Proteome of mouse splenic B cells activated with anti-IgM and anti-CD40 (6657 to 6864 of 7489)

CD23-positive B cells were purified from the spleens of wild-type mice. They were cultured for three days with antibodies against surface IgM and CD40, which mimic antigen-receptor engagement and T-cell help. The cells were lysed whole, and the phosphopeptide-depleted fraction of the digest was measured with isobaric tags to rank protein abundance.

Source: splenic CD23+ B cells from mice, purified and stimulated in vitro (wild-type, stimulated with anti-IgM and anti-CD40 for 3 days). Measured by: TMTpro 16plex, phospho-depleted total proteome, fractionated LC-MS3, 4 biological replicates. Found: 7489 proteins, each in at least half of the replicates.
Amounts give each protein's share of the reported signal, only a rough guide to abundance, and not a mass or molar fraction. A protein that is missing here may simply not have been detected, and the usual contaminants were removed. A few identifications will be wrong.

6657. Fbxo11, F-box only protein 11 [Q7TPD1]	11 ppm
6658. Lman2l, VIP36-like protein [P59481]	11 ppm
6659. Cdc34, Ubiquitin-conjugating enzyme E2 R1 [Q8CFI2]	11 ppm
6660. Zdhhc5, Palmitoyltransferase ZDHHC5 [Q8VDZ4]	11 ppm
6661. Rfxank, ANK_REP_REGION domain-containing protein [Q3UK69]	11 ppm
6662. Shtn1, Shootin-1 [Q8K2Q9]	11 ppm
6663. Cyb5r1, NADH-cytochrome b5 reductase 1 [Q9DB73]	11 ppm
6664. Lsm11, U7 snRNP-specific Sm-like protein LSM11 [Q5SUH5]	11 ppm
6665. Zfpl1, Zinc finger protein-like 1 [Q9DB43]	11 ppm
6666. Whamm, WASP homolog-associated protein with actin, membranes and microtubules [Q571B6]	11 ppm
6667. Gstt3, Glutathione S-transferase theta-3 [Q99L20]	11 ppm
6668. Evi5l, Ecotropic viral integration site 5-like [H3BL92]	11 ppm
6669. Malsu1, Mitochondrial assembly of ribosomal large subunit protein 1 [Q9CWV0]	11 ppm
6670. Mef2a, Myocyte-specific enhancer factor 2A [Q60929]	11 ppm
6671. Cox19, Cytochrome c oxidase assembly protein COX19 [Q8K0C8]	11 ppm
6672. Mtfp1, Mitochondrial 18 kDa protein [Q3TI65]	11 ppm
6673. Mgmt, Methylated-DNA--protein-cysteine methyltransferase [P26187]	11 ppm
6674. Srgn, Serglycin [P13609]	11 ppm
6675. Echdc3, Enoyl-CoA hydratase domain-containing protein 3, mitochondrial [Q9D7J9]	11 ppm
6676. Meaf6, Chromatin modification-related protein MEAF6 [Q2VPQ9]	11 ppm
6677. Mtfr1l, Mitochondrial fission regulator 1-like [Q9CWE0]	11 ppm
6678. Rabac1, Prenylated Rab acceptor protein 1 [Q9Z0S9]	11 ppm
6679. Degs1, Sphingolipid delta(4)-desaturase DES1 [O09005]	11 ppm
6680. Cir1, Corepressor interacting with RBPJ 1 [Q9DA19]	11 ppm
6681. Cfap97, Cilia- and flagella-associated protein 97 [Q6ZPR1]	11 ppm
6682. Pxmp4, Peroxisomal membrane protein 4 [Q9JJW0]	11 ppm
6683. Itm2c, Integral membrane protein 2C [Q91VK4]	11 ppm
6684. X5J4Q3, IgM heavy chain VDJ region	11 ppm
6685. Fbxl6, F-box/LRR-repeat protein 6 [Q9QXW0]	11 ppm
6686. Elovl1, Elongation of very long chain fatty acids protein [Q4V9V3]	11 ppm
6687. Dmac2, Distal membrane-arm assembly complex protein 2 [Q8CA44]	11 ppm
6688. Rbm41, RNA-binding protein 41 [Q8JZV4]	11 ppm
6689. Zftraf1, Zinc finger TRAF-type-containing protein 1 [P0DW87]	11 ppm
6690. Lztr1, Leucine-zipper-like transcriptional regulator 1 [A0A338P6P0]	11 ppm
6691. Scamp2, Secretory carrier-associated membrane protein [Q3TAL2]	11 ppm
6692. Tmem243, Transmembrane protein 243, mitochondrial [B2RVB9]	11 ppm
6693. Srf, Serum response factor [Q9JM73]	11 ppm
6694. Bcl2l14, Apoptosis facilitator Bcl-2-like protein 14 [Q9CPT0]	11 ppm
6695. Mtrf1, Peptide chain release factor 1, mitochondrial [Q8K126]	11 ppm
6696. Mtres1, Mitochondrial transcription rescue factor 1 [Q9CQF4]	11 ppm
6697. Zfp119b, BC031441 protein [Q52L69]	11 ppm
6698. Camk2a, Calcium/calmodulin-dependent protein kinase type II subunit alpha [P11798]	11 ppm
6699. Atxn7, Ataxin-7 [Q8R4I1]	11 ppm
6700. Slc38a9, Neutral amino acid transporter 9 [Q8BGD6]	11 ppm
6701. Zbtb21, Zinc finger and BTB domain-containing protein 21 [Q8CC25]	11 ppm
6702. Mcfd2, Multiple coagulation factor deficiency 2 isoform 1 [D0EW11]	11 ppm
6703. Ergic2, Endoplasmic reticulum-Golgi intermediate compartment protein 2 [Q9CR89]	11 ppm
6704. Mettl6, tRNA N(3)-cytidine methyltransferase METTL6 [Q8BVH9]	11 ppm
6705. Gnptg, N-acetylglucosamine-1-phosphotransferase subunit gamma [Q6S5C2]	11 ppm
6706. Trpm7, Non-specific serine/threonine protein kinase [B9EK83]	11 ppm
6707. Gmnn, Geminin [H3BJJ1]	11 ppm
6708. Q8C708, Transmembrane protein C16orf54 homolog	11 ppm
6709. Lpin1, Phosphatidate phosphatase LPIN1 [Q91ZP3]	11 ppm
6710. TMEM229B, Transmembrane protein 229B [Q8BFQ2]	11 ppm
6711. Dtd2, D-aminoacyl-tRNA deacylase 2 [Q8BHA3]	11 ppm
6712. Poc1a, POC1 centriolar protein homolog A [Q8JZX3]	11 ppm
6713. Nudt19, Acyl-coenzyme A diphosphatase NUDT19 [P11930]	11 ppm
6714. Arpp19, cAMP-regulated phosphoprotein 19 [E9Q827]	11 ppm
6715. Tsc22d3, TSC22 domain family protein 3 [Q9Z2S7]	11 ppm
6716. Phf1, PHD finger protein 1 [A0A494BBE6]	11 ppm
6717. Psen1, Presenilin [Q3UYK2]	11 ppm
6718. Na, Variable domain of Fab 54-5C10-A heavy chain [B5DC71]	11 ppm
6719. Rassf1, Uncharacterized protein [Q3UIV8]	11 ppm
6720. Q91WD4, UPF0415 protein C7orf25 homolog	11 ppm
6721. Atp6ap1, Uncharacterized protein [Q3UCY7]	11 ppm
6722. Carhsp1, Calcium regulated heat stable protein 1 [Q5M9P7]	11 ppm
6723. Retreg3, Reticulophagy regulator 3 [Q9CQV4]	11 ppm
6724. Fam221a, Protein FAM221A [Q8C790]	11 ppm
6725. Snx14, Sorting nexin-14 [G3UXB6]	11 ppm
6726. P01656, Ig kappa chain V-III region MOPC 70	11 ppm
6727. Klhl36, Kelch-like protein 36 [Q8R124]	11 ppm
6728. Pkp4, Plakophilin-4 [A2AS47]	11 ppm
6729. Slc27a1, AMP-binding domain-containing protein [Q3TN26]	11 ppm
6730. Tk2, Thymidine kinase 2, mitochondrial [Q8VCF9]	11 ppm
6731. Tmem201, Transmembrane protein 201 [A2A8U2]	11 ppm
6732. Camkk1, Calcium/calmodulin-dependent protein kinase kinase 1 [Q8VBY2]	11 ppm
6733. Mbnl3, Uncharacterized protein [Q542D8]	11 ppm
6734. Zfp809, Zinc finger protein 809 [G3X9G7]	11 ppm
6735. Desi2, Deubiquitinase DESI2 [Q9D291]	11 ppm
6736. Klhl5, Kelch-like 5 [Q6PFE1]	10 ppm
6737. Zfp219, Zfp219 protein [Q4VA98]	10 ppm
6738. Usp32, Ubiquitin carboxyl-terminal hydrolase 32 [F8VPZ3]	10 ppm
6739. Tmem39b, Transmembrane protein 39B [Q810L4]	10 ppm
6740. Eif1b, Eukaryotic translation initiation factor 1b [Q9CXU9]	10 ppm
6741. Tusc3, Dolichyl-diphosphooligosaccharide--protein glycosyltransferase subunit TUSC3 [Q8BTV1]	10 ppm
6742. Atp5mj, ATP synthase F(0) complex subunit j, mitochondrial [P56379]	10 ppm
6743. Abcg2, ATP-binding cassette sub-family G member 2 [A0A0R4J0B6]	10 ppm
6744. Rab3a, Ras-related protein Rab-3 [Q0PD63]	10 ppm
6745. Zbtb7b, Zinc finger and BTB domain-containing protein 7B [Q64321]	10 ppm
6746. H1-2, Histone H1.2 [P15864]	10 ppm
6747. Wdr47, WD repeat-containing protein 47 [Q8CGF6]	10 ppm
6748. Klhdc2, Kelch domain-containing protein 2 [Q4G5Y1]	10 ppm
6749. Naaa, Ceramidase [Q3V023]	10 ppm
6750. Cdc7, Cell division cycle 7-related protein kinase [Q9Z0H0]	10 ppm
6751. Arhgef12, Rho guanine nucleotide exchange factor 12 [Q8R4H2]	10 ppm
6752. Limk1, Uncharacterized protein [Q3UR47]	10 ppm
6753. Lef1, Lymphoid enhancer-binding factor 1 [Q8C402]	10 ppm
6754. Fuom, Fucose mutarotase [F6SJM7]	10 ppm
6755. OTTMUSWSBG00059301, Schlafen family member 8 [A0A1G5SJB6]	10 ppm
6756. Hmgxb3, HMG box domain-containing 3 [Q6AXF8]	10 ppm
6757. Tpcn2, Two pore calcium channel protein 2 [A0A140LIA1]	10 ppm
6758. Gpbp1l1, Vasculin-like protein 1 [Q6NZP2]	10 ppm
6759. Sfxn5, Sideroflexin-5 [Q925N0]	10 ppm
6760. Ghdc, Uncharacterized protein [Q3UXS5]	10 ppm
6761. Zbtb45, Zinc finger and BTB domain-containing protein 45 [Q52KG4]	10 ppm
6762. Rnf168, E3 ubiquitin-protein ligase RNF168 [E9PYW4]	10 ppm
6763. Cyb5d2, Neuferricin [Q5SSH8]	10 ppm
6764. Dusp4, Dual specificity protein phosphatase 4 [Q8BFV3]	10 ppm
6765. Chac2, Putative glutathione-specific gamma-glutamylcyclotransferase 2 [Q9CQG1]	10 ppm
6766. Arsa, Arylsulfatase A [P50428]	10 ppm
6767. Mpv17, Protein Mpv17 [F8WHT5]	10 ppm
6768. Slc23a2, Solute carrier family 23 member 2 [Q9EPR4]	10 ppm
6769. Dolpp1, Dolichyldiphosphatase [A0A140T8S3]	10 ppm
6770. Q9CRC3, UPF0235 protein C15orf40 homolog	10 ppm
6771. Zdhhc18, Palmitoyltransferase [A6H614]	10 ppm
6772. Hpgds, Hematopoietic prostaglandin D synthase [Q9JHF7]	9.9 ppm
6773. R3hdm2, R3H domain-containing protein 2 [Q148X5]	9.9 ppm
6774. Rnaset2b, Ribonuclease T2B [Q5FWA0]	9.9 ppm
6775. Zfp715, Zfp715 protein [Q6PG13]	9.9 ppm
6776. Cbx8, Chromobox protein homolog 8 [Q9QXV1]	9.9 ppm
6777. Lacc1, Uncharacterized protein [Q8BKC3]	9.9 ppm
6778. Mrpl34, Large ribosomal subunit protein bL34m [Q99N91]	9.9 ppm
6779. Cd69, Early activation antigen CD69 [P37217]	9.9 ppm
6780. Ccr7, C-C chemokine receptor type 7 [P47774]	9.9 ppm
6781. Homez, Homeobox and leucine zipper protein Homez [A0A0R4J108]	9.9 ppm
6782. Sigirr, Single Ig IL-1-related receptor [Q9JLZ8]	9.9 ppm
6783. Tfcp2, Alpha-globin transcription factor CP2 [A0A2R8VKI7]	9.8 ppm
6784. Stom, Stomatin [P54116]	9.8 ppm
6785. Cep128, Uncharacterized protein [B7ZNX8]	9.8 ppm
6786. Pdik1l, Serine/threonine-protein kinase PDIK1L [Q8QZR7]	9.8 ppm
6787. Abl2, Tyrosine-protein kinase ABL2 [Q4JIM5]	9.8 ppm
6788. Fbrs, Probable fibrosin-1 [A0A1N9PTV1]	9.8 ppm
6789. Rnf187, E3 ubiquitin-protein ligase RNF187 [A0A0J9YQM4]	9.7 ppm
6790. Tnfaip8l1, Tumor necrosis factor alpha-induced protein 8-like protein 1 [Q8K288]	9.7 ppm
6791. Palm, MKIAA0270 protein [Q6ZQE7]	9.7 ppm
6792. Akirin2, Akirin-2 [B1AXD8]	9.7 ppm
6793. X5J4X2, IgM heavy chain VDJ region	9.7 ppm
6794. Zmat5, Zinc finger matrin-type protein 5 [Q9CQR5]	9.7 ppm
6795. Churc1, Protein Churchill [Q6DG52]	9.6 ppm
6796. Znf428, Zinc finger protein 428 [Q8C1M2]	9.6 ppm
6797. Slc39a6, Zinc transporter ZIP6 [Q8C145]	9.6 ppm
6798. Rbms2, RNA-binding motif, single-stranded-interacting protein 2 [A0A5F8MPX7]	9.6 ppm
6799. Tgoln2, Trans-Golgi network integral membrane protein 2 [Q62314]	9.5 ppm
6800. Fbxo42, F-box domain-containing protein [Q3UBU7]	9.5 ppm
6801. Cnep1r1, Nuclear envelope phosphatase-regulatory subunit 1 [Q3UJ81]	9.5 ppm
6802. Pla2g12a, Phospholipase A2, group XIIA [Q6GTY5]	9.5 ppm
6803. Glmp, Glycosylated lysosomal membrane protein [H9H9R4]	9.5 ppm
6804. Dnajb9, DnaJ homolog subfamily B member 9 [Q9QYI6]	9.5 ppm
6805. Agap3, Arf-GAP with GTPase, ANK repeat and PH domain-containing protein 3 [Q8VHH5]	9.5 ppm
6806. Sh2b2, SH2B adapter protein 2 [Q9JID9]	9.5 ppm
6807. Zc3h6, Zinc finger CCCH domain-containing protein 6 [Q8BYK8]	9.5 ppm
6808. A0A0M3KL49, Fab4201 heavy chain	9.5 ppm
6809. C2cd3, C2 domain-containing protein 3 [Q52KB6]	9.5 ppm
6810. Cyb561a3, Lysosomal membrane ascorbate-dependent ferrireductase CYB561A3 [Q6P1H1]	9.5 ppm
6811. Setd6, N-lysine methyltransferase SETD6 [Q9CWY3]	9.4 ppm
6812. Apex2, DNA-(apurinic or apyrimidinic site) endonuclease 2 [Q68G58]	9.4 ppm
6813. Foxo3, Forkhead box protein O3 [Q9WVH4]	9.4 ppm
6814. Slc1a4, Neutral amino acid transporter ASCT1 [Q9ESU8]	9.4 ppm
6815. Zbtb43, Zinc finger and BTB domain-containing protein 43 [Q9DAI4]	9.4 ppm
6816. Nptn, Neuroplastin [P97300]	9.4 ppm
6817. Dtwd1, tRNA-uridine aminocarboxypropyltransferase 1 [Q9D8U7]	9.4 ppm
6818. Slc50a1, Solute carrier family 50 member 1 [D3YXA7]	9.4 ppm
6819. Uba1y, Ubiquitin-like modifier-activating enzyme 1 Y [P31254]	9.3 ppm
6820. Srr, Serine racemase [Q9QZX7]	9.3 ppm
6821. Stk16, Protein kinase domain-containing protein [Q8BSV9]	9.3 ppm
6822. Tmem120a, Transmembrane protein 120A [Q8C1E7]	9.3 ppm
6823. Nfic, Nuclear factor 1 [A0A1Y7VK55]	9.3 ppm
6824. N4bp3, NEDD4-binding protein 3 [Q8C7U1]	9.3 ppm
6825. Ciao2a, Cytosolic iron-sulfur assembly component 2A [Q9DCL2]	9.3 ppm
6826. Lrif1, Ligand-dependent nuclear receptor-interacting factor 1 [Q8CDD9]	9.2 ppm
6827. Zdhhc21, Palmitoyltransferase ZDHHC21 [Q9D270]	9.2 ppm
6828. Mrs2, Magnesium transporter MRS2 homolog, mitochondrial [Q5NCE8]	9.2 ppm
6829. Slc25a35, Solute carrier family 25 member 35 [A0A0A0MQ70]	9.2 ppm
6830. Zfp831, Zinc finger protein 831 [A2ADM8]	9.2 ppm
6831. Gna11, Guanine nucleotide binding protein, alpha 11 [Q91X95]	9.2 ppm
6832. Gimap3, GTPase IMAP family member 3 [Q99MI6]	9.2 ppm
6833. Jtb, Uncharacterized protein [Q3UJR4]	9.2 ppm
6834. Vamp8, Vesicle-associated membrane protein 8 [A0A0R4J0R1]	9.2 ppm
6835. Tmbim6, Bax inhibitor 1 [E0CX98]	9.1 ppm
6836. Tmem63a, Mechanosensitive cation channel TMEM63A [Q91YT8]	9.1 ppm
6837. OTTMUSPWKG00059395, Schlafen family member 10 homologue, isoform 2 [A0A1G5SJ64]	9.1 ppm
6838. Dpm3, Dolichol-phosphate mannosyltransferase subunit 3 [Q9D1Q4]	9.1 ppm
6839. Sapcd2, Suppressor APC domain-containing protein 2 [Q9D818]	9.1 ppm
6840. Mfsd14b, Hippocampus abundant transcript-like protein 1 [Q8CIA9]	9.1 ppm
6841. Gatad1, GATA zinc finger domain-containing protein 1 [Q920S3]	9.1 ppm
6842. Tmub1, Transmembrane and ubiquitin-like domain-containing protein 1 [E9QN77]	9.1 ppm
6843. Mtrf1l, Peptide chain release factor 1-like, mitochondrial [Q8BJU9]	9.1 ppm
6844. Nrp1, Uncharacterized protein [Q3UFP7]	9.1 ppm
6845. 2610008E11Rik, Uncharacterized protein [Q641M0]	8.9 ppm
6846. Atf1, Uncharacterized protein [Q9CWS2]	8.9 ppm
6847. Gskip, GSK3B-interacting protein [Q8BGR8]	8.9 ppm
6848. Q61709, Integrase	8.9 ppm
6849. Pls3, Plastin-3 [A0A1C7CYV0]	8.9 ppm
6850. Cers5, Ceramide synthase 5 [H3BJQ0]	8.9 ppm
6851. Ccl3, C-C motif chemokine [Q5QNW0]	8.9 ppm
6852. Rangrf, Ran guanine nucleotide release factor [Q9JIB0]	8.9 ppm
6853. Gpatch3, G patch domain-containing protein 3 [Q8BIY1]	8.8 ppm
6854. Rfxap, RFXA_RFXANK_bdg domain-containing protein [Q3UMW9]	8.8 ppm
6855. Ttc7b, Tetratricopeptide repeat protein 7B [A0A1Y7VL44]	8.8 ppm
6856. Akr1c13, MKIAA4014 protein [Q571M4]	8.8 ppm
6857. Nudt13, NAD(P)H pyrophosphatase NUDT13, mitochondrial [Q8JZU0]	8.8 ppm
6858. Senp8, ULP_PROTEASE domain-containing protein [Q3UWN3]	8.8 ppm
6859. VH186.2-D-J-C, VH186.2-D-J-C mu protein [Q924R2]	8.8 ppm
6860. Hmbox1, Homeobox-containing protein 1 [Q8BJA3]	8.8 ppm
6861. Prom1, Prominin-1 [A0A0G2JDH9]	8.8 ppm
6862. Zfp703, Zeppo1 [F6M3K1]	8.8 ppm
6863. Gbp10, Guanylate-binding protein 10 [Q000W5]	8.8 ppm
6864. Rbm47, RNA-binding protein 47 [Q91WT8]	8.7 ppm